Macaca fascicularis PDXP (Galectin) [A0A2K5W448]

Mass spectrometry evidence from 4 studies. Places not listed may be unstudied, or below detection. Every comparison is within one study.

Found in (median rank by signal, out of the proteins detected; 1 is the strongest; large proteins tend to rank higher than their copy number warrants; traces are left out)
* spinal cord	no. 47 of 5200 (1 study)
* cerebral cortex	no. 540 of 5300 (1 study)
* liver	no. 710 of 4300 (1 study)
* sperm	no. 920 of 1500 (1 study)

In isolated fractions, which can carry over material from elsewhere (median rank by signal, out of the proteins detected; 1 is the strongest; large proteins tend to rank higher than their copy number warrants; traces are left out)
* cerebral cortex, synaptosomes	no. 240 of 7900 (1 study)